Proteins from human SH-SY5Y cell extract captured by non-hydrolyzable phospho-S65 NEDD8 versus empty beads

Phosphorylation of NEDD8 at serine 65, the same site PINK1 phosphorylates on ubiquitin, changes its structure much as it changes ubiquitin. To avoid removal of the phosphate by phosphatases in the extract, Strep-tagged NEDD8 carrying a non-hydrolyzable phosphonate mimic at position 65 was immobilized and incubated with SH-SY5Y neuroblastoma cell extract. Bound proteins were compared with empty beads by label-free mass spectrometry.

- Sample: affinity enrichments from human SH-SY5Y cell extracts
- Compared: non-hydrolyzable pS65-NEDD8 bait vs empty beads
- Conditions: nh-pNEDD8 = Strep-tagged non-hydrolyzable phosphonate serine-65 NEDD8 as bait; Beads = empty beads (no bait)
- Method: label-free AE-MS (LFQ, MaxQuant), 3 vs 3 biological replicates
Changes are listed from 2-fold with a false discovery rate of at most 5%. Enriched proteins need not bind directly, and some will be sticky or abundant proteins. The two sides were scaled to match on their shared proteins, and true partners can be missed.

Of 854 proteins tested, 5 were enriched.

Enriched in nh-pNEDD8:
symbol	name	fold change	same direction in
NAE1	NEDD8-activating enzyme E1 regulatory subunit	1800x	3/3
UBA3	NEDD8-activating enzyme E1 catalytic subunit	1600x	3/3
USP5	Ubiquitin carboxyl-terminal hydrolase 5	69x	3/3
HSPA1B/HSPA1A	Heat shock 70 kDa protein 1B	5.2x	3/3
HSPA9	Stress-70 protein, mitochondrial	4.6x	3/3

Besides the NEDD8-activating enzyme subunits NAE1 and UBA3 and the deubiquitinase USP5, the enriched proteins include two HSP70 family chaperones. These are the inducible HSPA1A/HSPA1B and mitochondrial HSPA9. HSPA9 normally resides inside mitochondria, so its binding here occurs in a lysate rather than within the cell.